Title: Proteins in the basolateral medium of untreated human 3D bronchial airway models after 24 hours

In these airway models, primary human bronchial epithelial cells sit on a decellularized collagen scaffold that carries donor-matched bronchial fibroblasts, and the epithelium is differentiated at an air-liquid interface. The basolateral medium bathes the fibroblast side and contains 1% fetal calf serum. This sample was collected 24 hours after the apical surface received dust-free medium, as the control for exposure to lunar regolith simulant or terrestrial reference dust.

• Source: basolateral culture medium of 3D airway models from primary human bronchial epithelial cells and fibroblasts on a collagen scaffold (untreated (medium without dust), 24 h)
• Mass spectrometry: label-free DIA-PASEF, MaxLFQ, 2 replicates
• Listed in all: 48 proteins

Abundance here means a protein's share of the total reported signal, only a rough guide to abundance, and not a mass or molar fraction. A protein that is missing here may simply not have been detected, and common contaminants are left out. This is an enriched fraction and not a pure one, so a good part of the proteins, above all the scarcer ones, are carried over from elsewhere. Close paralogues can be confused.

{"gene": "AHNAK", "protein": "Neuroblast differentiation-associated protein AHNAK", "share (ppm)": 430000, "seen in": "2/2"}
{"gene": "FN1", "protein": "Fibronectin", "share (ppm)": 140000, "seen in": "2/2"}
{"gene": "FBLN1", "protein": "Fibulin-1", "share (ppm)": 36000, "seen in": "2/2"}
{"gene": "C1S", "protein": "Complement C1s subcomponent", "share (ppm)": 18000, "seen in": "2/2"}
{"gene": "PIGR", "protein": "Polymeric immunoglobulin receptor", "share (ppm)": 17000, "seen in": "2/2"}
{"gene": "AZGP1", "protein": "Zinc-alpha-2-glycoprotein", "share (ppm)": 15000, "seen in": "2/2"}
{"gene": "VIM", "protein": "Vimentin", "share (ppm)": 15000, "seen in": "2/2"}
{"gene": "COL6A1", "protein": "Collagen alpha-1(VI) chain", "share (ppm)": 14000, "seen in": "2/2"}
{"gene": "ACTB", "protein": "Actin, cytoplasmic 1", "share (ppm)": 13000, "seen in": "2/2"}
{"gene": "IGFBP2", "protein": "Insulin-like growth factor-binding protein 2", "share (ppm)": 13000, "seen in": "2/2"}
{"gene": "LUM", "protein": "Lumican", "share (ppm)": 11000, "seen in": "2/2"}
{"gene": "COL5A1", "protein": "Collagen alpha-1(V) chain", "share (ppm)": 11000, "seen in": "2/2"}
{"gene": "KRT19", "protein": "Keratin, type I cytoskeletal 19", "share (ppm)": 11000, "seen in": "2/2"}
{"gene": "CD44", "protein": "CD44 antigen", "share (ppm)": 9700, "seen in": "2/2"}
{"gene": "COL1A1", "protein": "Collagen alpha-1(I) chain", "share (ppm)": 9500, "seen in": "2/2"}
{"gene": "C3", "protein": "Complement C3", "share (ppm)": 8700, "seen in": "2/2"}
{"gene": "SLPI", "protein": "Antileukoproteinase", "share (ppm)": 8400, "seen in": "2/2"}
{"gene": "VCAN", "protein": "Versican core protein", "share (ppm)": 8400, "seen in": "2/2"}
{"gene": "CLU", "protein": "Clusterin", "share (ppm)": 7800, "seen in": "2/2"}
{"gene": "FSTL1", "protein": "Follistatin-related protein 1", "share (ppm)": 7100, "seen in": "2/2"}
{"gene": "COL1A2", "protein": "Collagen alpha-2(I) chain", "share (ppm)": 7100, "seen in": "2/2"}
{"gene": "H3C15", "protein": "Histone H3.2", "share (ppm)": 7000, "seen in": "2/2"}
{"gene": "ANXA2", "protein": "Annexin A2", "share (ppm)": 6700, "seen in": "2/2"}
{"gene": "LTBP1", "protein": "Latent-transforming growth factor beta-binding protein 1", "share (ppm)": 6200, "seen in": "2/2"}
{"gene": "H2AC20", "protein": "Histone H2A type 2-C", "share (ppm)": 6000, "seen in": "2/2"}
{"gene": "DCN", "protein": "Decorin", "share (ppm)": 5700, "seen in": "2/2"}
{"gene": "SRGN", "protein": "Serglycin", "share (ppm)": 5500, "seen in": "2/2"}
{"gene": "WFDC2", "protein": "WAP four-disulfide core domain protein 2", "share (ppm)": 5400, "seen in": "2/2"}
{"gene": "LTBP2", "protein": "Latent-transforming growth factor beta-binding protein 2", "share (ppm)": 5400, "seen in": "2/2"}
{"gene": "IGFBP7", "protein": "Insulin-like growth factor-binding protein 7", "share (ppm)": 5300, "seen in": "2/2"}
{"gene": "FBN1", "protein": "Fibrillin-1", "share (ppm)": 4800, "seen in": "2/2"}
{"gene": "LGALS3BP", "protein": "Galectin-3-binding protein", "share (ppm)": 4600, "seen in": "2/2"}
{"gene": "LDHA", "protein": "L-lactate dehydrogenase A chain", "share (ppm)": 4300, "seen in": "2/2"}
{"gene": "HSPB1", "protein": "Heat shock protein beta-1", "share (ppm)": 4000, "seen in": "2/2"}
{"gene": "EFEMP1", "protein": "EGF-containing fibulin-like extracellular matrix protein 1", "share (ppm)": 4000, "seen in": "2/2"}
{"gene": "H2BC12", "protein": "Histone H2B type 1-K", "share (ppm)": 4000, "seen in": "2/2"}
{"gene": "PKM", "protein": "Pyruvate kinase PKM", "share (ppm)": 3600, "seen in": "2/2"}
{"gene": "LAMC1", "protein": "Laminin subunit gamma-1", "share (ppm)": 3300, "seen in": "1/2"}
{"gene": "LAMB1", "protein": "Laminin subunit beta-1", "share (ppm)": 3300, "seen in": "2/2"}
{"gene": "MUC16", "protein": "Mucin-16", "share (ppm)": 3000, "seen in": "2/2"}
{"gene": "MUC4", "protein": "Mucin-4", "share (ppm)": 2900, "seen in": "2/2"}
{"gene": "COL6A3", "protein": "Collagen alpha-3(VI) chain", "share (ppm)": 2000, "seen in": "2/2"}
{"gene": "H4C1", "protein": "Histone H4", "share (ppm)": 1800, "seen in": "2/2"}
{"gene": "EEF1A1", "protein": "Elongation factor 1-alpha 1", "share (ppm)": 1300, "seen in": "2/2"}
{"gene": "BPIFB1", "protein": "BPI fold-containing family B member 1", "share (ppm)": 1200, "seen in": "1/2"}
{"gene": "TUBB", "protein": "Tubulin beta chain", "share (ppm)": 870, "seen in": "1/2"}
{"gene": "HSPA8", "protein": "Heat shock cognate 71 kDa protein", "share (ppm)": 630, "seen in": "1/2"}
{"gene": "ENO1", "protein": "Alpha-enolase", "share (ppm)": 390, "seen in": "1/2"}

Extracellular matrix proteins typical of fibroblasts are prominent: fibronectin, fibulin-1, collagens I, V and VI, lumican, decorin, versican, fibrillin-1 and LTBP1/2, together with vimentin and IGFBP7. Epithelial products such as keratin 19, PIGR, SLPI and mucins are also present. Because the medium contains fetal calf serum, some serum-type proteins may be bovine rather than human.